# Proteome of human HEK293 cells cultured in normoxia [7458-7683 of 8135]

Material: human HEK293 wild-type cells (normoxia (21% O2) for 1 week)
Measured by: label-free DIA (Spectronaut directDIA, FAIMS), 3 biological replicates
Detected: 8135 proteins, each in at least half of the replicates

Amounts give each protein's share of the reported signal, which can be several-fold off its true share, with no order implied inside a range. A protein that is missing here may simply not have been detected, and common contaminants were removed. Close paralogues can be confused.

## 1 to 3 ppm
Gene,Protein
ABHD5,1-acylglycerol-3-phosphate O-acyltransferase ABHD5
ACSL6,Long-chain-fatty-acid--CoA ligase 6
ADAM11,Disintegrin and metalloproteinase domain-containing protein 11
ADAM23,Disintegrin and metalloproteinase domain-containing protein 23
ADCK5,Uncharacterized aarF domain-containing protein kinase 5
AFTPH,Aftiphilin
AKR1C2/AKR1C1,Aldo-keto reductase family 1 member C2
ANKRD16,Ankyrin repeat domain-containing protein 16
AP5S1,AP-5 complex subunit sigma-1
APPBP2,Amyloid protein-binding protein 2
ARHGAP10,Rho GTPase-activating protein 10
ARHGAP42,Rho GTPase-activating protein 42
ARHGAP44,Rho GTPase-activating protein 44
ARL10,ADP-ribosylation factor-like protein 10
ARMC7,Armadillo repeat-containing protein 7
ARNT,Aryl hydrocarbon receptor nuclear translocator
ASL,Argininosuccinate lyase
ATR,Serine/threonine-protein kinase ATR
B3GNT2,"N-acetyllactosaminide beta-1,3-N-acetylglucosaminyltransferase 2"
BAMBI,BMP and activin membrane-bound inhibitor homolog
BICC1,Protein bicaudal C homolog 1
BLZF1,Golgin-45
BNC2,Zinc finger protein basonuclin-2
BRCA2,Breast cancer type 2 susceptibility protein
BTBD2,BTB/POZ domain-containing protein 2
C1orf43,Protein C1orf43
C2CD4C,C2 calcium-dependent domain-containing protein 4C
CADPS2,Calcium-dependent secretion activator 2
CAMKK1,Calcium/calmodulin-dependent protein kinase kinase 1
CCDC28A,Coiled-coil domain-containing protein 28A
CCNE1,G1/S-specific cyclin-E1
CCNT2,Cyclin-T2
CDH11,Cadherin-11
CDK10,Cyclin-dependent kinase 10
CDK2AP1,Cyclin-dependent kinase 2-associated protein 1
CELSR1,Cadherin EGF LAG seven-pass G-type receptor 1
CEP112,Centrosomal protein of 112 kDa
CEP57,Centrosomal protein of 57 kDa
CES2,Cocaine esterase
CLEC3B,Tetranectin
CMPK2,"UMP-CMP kinase 2, mitochondrial"
CNKSR2,Connector enhancer of kinase suppressor of ras 2
CPM,Carboxypeptidase M
CRIP2,Cysteine-rich protein 2
CRYBG1,Beta/gamma crystallin domain-containing protein 1
DCAF5,DDB1- and CUL4-associated factor 5
DDX60,Probable ATP-dependent RNA helicase DDX60
DEPDC1,DEP domain-containing protein 1A
DESI2,Deubiquitinase DESI2
DNAJB9,DnaJ homolog subfamily B member 9
DNAJC6,Auxilin
DOCK8,Dedicator of cytokinesis protein 8
DOP1A,Protein DOP1A
DOT1L,"Histone-lysine N-methyltransferase, H3 lysine-79 specific"
ECHDC2,"Enoyl-CoA hydratase domain-containing protein 2, mitochondrial"
EDEM1,ER degradation-enhancing alpha-mannosidase-like protein 1
EIF1B,Eukaryotic translation initiation factor 1b
ELF1,ETS-related transcription factor Elf-1
ENGASE,Cytosolic endo-beta-N-acetylglucosaminidase
ENPP5,Ectonucleotide pyrophosphatase/phosphodiesterase family member 5
EXTL3,Exostosin-like 3
FAIM,Fas apoptotic inhibitory molecule 1
FAT3,Protocadherin Fat 3
FBXL15,F-box/LRR-repeat protein 15
FGD1,"FYVE, RhoGEF and PH domain-containing protein 1"
FLT1,Vascular endothelial growth factor receptor 1
FOXA1,Hepatocyte nuclear factor 3-alpha
FRMD5,FERM domain-containing protein 5
GPR155,Lysosomal cholesterol signaling protein
GRAMD2B,GRAM domain-containing protein 2B
GRB7,Growth factor receptor-bound protein 7
GTF2IRD1,General transcription factor II-I repeat domain-containing protein 1
GUCY1A2,Guanylate cyclase soluble subunit alpha-2
GXYLT2,Glucoside xylosyltransferase 2
H1-6,Histone H1t
H2AC4/H2AC25/H2AC6,Histone H2A type 1-B/E
HASPIN,Serine/threonine-protein kinase haspin
HAUS7,HAUS augmin-like complex subunit 7
HHAT,Protein-cysteine N-palmitoyltransferase HHAT
HOMER2,Homer protein homolog 2
HOXA4,Homeobox protein Hox-A4
HPS4,BLOC-3 complex member HPS4
HYCC2,Hyccin 2
ICOSLG,ICOS ligand
IDUA,Alpha-L-iduronidase
IKZF5,Zinc finger protein Pegasus
ING3,Inhibitor of growth protein 3
ITGB4,Integrin beta-4
JARID2,Protein Jumonji
JUND,Transcription factor JunD
KAZN,Kazrin
KBTBD7,Kelch repeat and BTB domain-containing protein 7
KIF15,Kinesin-like protein KIF15
LEPR,Leptin receptor
LHX2/LHX9,LIM/homeobox protein Lhx2
LIN54,Protein lin-54 homolog
LRIG3,Leucine-rich repeats and immunoglobulin-like domains protein 3
LRP5,Low-density lipoprotein receptor-related protein 5
MAD2L1BP,MAD2L1-binding protein
MARF1,Meiosis regulator and mRNA stability factor 1
MBNL2,Muscleblind-like protein 2
MCM8,DNA helicase MCM8
MDFIC,MyoD family inhibitor domain-containing protein
METAP1D,"Methionine aminopeptidase 1D, mitochondrial"
MFSD8,Major facilitator superfamily domain-containing protein 8
MND1,Meiotic nuclear division protein 1 homolog
MOCS3,Adenylyltransferase and sulfurtransferase MOCS3
MSANTD7,Myb/SANT-like DNA-binding domain-containing protein 7
NCKAP5L,Nck-associated protein 5-like
NECTIN3,Nectin-3
NR1H2,Oxysterols receptor LXR-beta
NRXN3,Neurexin-3
NSMAF,Protein FAN
NUDT15,Nucleotide triphosphate diphosphatase NUDT15
NUDT8,Mitochondrial coenzyme A diphosphatase NUDT8
OFD1,Centriole and centriolar satellite protein OFD1
ORAI1,Calcium release-activated calcium channel protein 1
P4HTM,Transmembrane prolyl 4-hydroxylase
PALM3,Paralemmin-3
PAX3,Paired box protein Pax-3
PCDH17,Protocadherin-17
PCDHB2,Protocadherin beta-2
PEX2,Peroxisome biogenesis factor 2
PHF20,PHD finger protein 20
PHLDB3,Pleckstrin homology-like domain family B member 3
PIGL,N-acetylglucosaminyl-phosphatidylinositol de-N-acetylase
PIK3C2B,Phosphatidylinositol 4-phosphate 3-kinase C2 domain-containing subunit beta
PLAUR,Urokinase plasminogen activator surface receptor
PLBD1,Phospholipase B-like 1
POLR3G,DNA-directed RNA polymerase III subunit RPC7
PPM1D,Protein phosphatase 1D
PPP1R11,E3 ubiquitin-protein ligase PPP1R11
PPP1R3D,Protein phosphatase 1 regulatory subunit 3D
PPP3CC,Serine/threonine-protein phosphatase 2B catalytic subunit gamma isoform
PRKAB2,5'-AMP-activated protein kinase subunit beta-2
PRKCE,Protein kinase C epsilon type
PRKCH,Protein kinase C eta type
PRSS23,Serine protease 23
PTGS2,Prostaglandin G/H synthase 2
RAD54B,DNA repair and recombination protein RAD54B
RANBP17,Ran-binding protein 17
RBL1,Retinoblastoma-like protein 1
RECK,Reversion-inducing cysteine-rich protein with Kazal motifs
RECQL4,ATP-dependent DNA helicase Q4
RENBP,N-acylglucosamine 2-epimerase
REPIN1,DNA-binding protein REPIN1
REPS2,RalBP1-associated Eps domain-containing protein 2
RERE,Arginine-glutamic acid dipeptide repeats protein
REST,RE1-silencing transcription factor
RETREG1,Reticulophagy regulator 1
RFFL,E3 ubiquitin-protein ligase rififylin
RHBDF2,Inactive rhomboid protein 2
RIPK2,Receptor-interacting serine/threonine-protein kinase 2
RNASEH1,Ribonuclease H1
RNF41,E3 ubiquitin-protein ligase NRDP1
ROGDI,Protein rogdi homolog
SAMD11,Sterile alpha motif domain-containing protein 11
SCAND1,SCAN domain-containing protein 1
SCARA3,Scavenger receptor class A member 3
SDCCAG8,Serologically defined colon cancer antigen 8
SEMA3A,Semaphorin-3A
SENP7,Sentrin-specific protease 7
SETD1B,Histone-lysine N-methyltransferase SETD1B
SH2D4A,SH2 domain-containing protein 4A
SHB,SH2 domain-containing adapter protein B
SIDT2,SID1 transmembrane family member 2
SIX1,Homeobox protein SIX1
SKI,Ski oncogene
SLC27A1,Long-chain fatty acid transport protein 1
SLC35C2,Solute carrier family 35 member C2
SLC35E2B,Solute carrier family 35 member E2B
SLC6A9,Sodium- and chloride-dependent glycine transporter 1
SOWAHC,Ankyrin repeat domain-containing protein SOWAHC
SPICE1,Spindle and centriole-associated protein 1
SRSF8,Serine/arginine-rich splicing factor 8
ST6GALNAC3,"Alpha-N-acetylgalactosaminide alpha-2,6-sialyltransferase 3"
STK32C,Serine/threonine-protein kinase 32C
STOML1,Stomatin-like protein 1
STXBP6,Syntaxin-binding protein 6
SYBU,Syntabulin
SYNE3,Nesprin-3
TBC1D20,TBC1 domain family member 20
TCEAL1,Transcription elongation factor A protein-like 1
TEPSIN,AP-4 complex accessory subunit Tepsin
TGFBR3,Transforming growth factor beta receptor type 3
TGIF1/TGIF2,Homeobox protein TGIF1
TMBIM6,Bax inhibitor 1
TMEM131L,Transmembrane protein 131-like
TMEM219,Insulin-like growth factor-binding protein 3 receptor
TNRC18,Trinucleotide repeat-containing gene 18 protein
TP73,Tumor protein p73
TRAF3,TNF receptor-associated factor 3
TRAM2,Translocating chain-associated membrane protein 2
TRIM47,E3 ubiquitin-protein ligase TRIM47
TTC39B,Tetratricopeptide repeat protein 39B
TUBE1,Tubulin epsilon chain
TUT7,Terminal uridylyltransferase 7
TYW3,tRNA wybutosine-synthesizing protein 3 homolog
UBE3B,Ubiquitin-protein ligase E3B
UBXN2B,UBX domain-containing protein 2B
UNC5B,Netrin receptor UNC5B
USP40,Ubiquitin carboxyl-terminal hydrolase 40
VSIG10,V-set and immunoglobulin domain-containing protein 10
WIPF3,WAS/WASL-interacting protein family member 3
WIPI1,WD repeat domain phosphoinositide-interacting protein 1
ZBTB3,Zinc finger and BTB domain-containing protein 3
ZCCHC7,Zinc finger CCHC domain-containing protein 7
ZFAND5,AN1-type zinc finger protein 5
ZFP62,Zinc finger protein 62 homolog
ZNF217,Zinc finger protein 217
ZNF302,Zinc finger protein 302
ZNF316,Zinc finger protein 316
ZNF330,Zinc finger protein 330
ZNF420,Zinc finger protein 420
ZNF444,Zinc finger protein 444
ZNF513,Zinc finger protein 513
ZNF724,Zinc finger protein 724
ZNF746,Zinc finger protein 746
ZNF770,Zinc finger protein 770
ZNF780A,Zinc finger protein 780A
ZNF791,Zinc finger protein 791
ZNFX1,NFX1-type zinc finger-containing protein 1
ZNHIT1,Zinc finger HIT domain-containing protein 1
ZRSR2,U2 small nuclear ribonucleoprotein auxiliary factor 35 kDa subunit-related protein 2
ZSCAN25,Zinc finger and SCAN domain-containing protein 25
ZSWIM9,Uncharacterized protein ZSWIM9